== PF3D7_0312400 Glycogen synthase kinase 3 in Plasmodium falciparum ==

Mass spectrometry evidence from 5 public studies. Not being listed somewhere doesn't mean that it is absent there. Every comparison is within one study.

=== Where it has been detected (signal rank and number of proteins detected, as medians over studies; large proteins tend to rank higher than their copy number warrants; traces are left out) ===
- cultured cells | #510 of 3800 (2 studies, 280 to 740)
- stage V gametocytes | #500 of 2300 (1 study)
- asexual blood stage (Plasmodium falciparum with Homo sapiens) | #1700 of 5900 (1 study)
- cultured cells (Plasmodium falciparum with Homo sapiens) | #1300 of 2500 (1 study)
- gametocytes | #1700 of 4300 (1 study)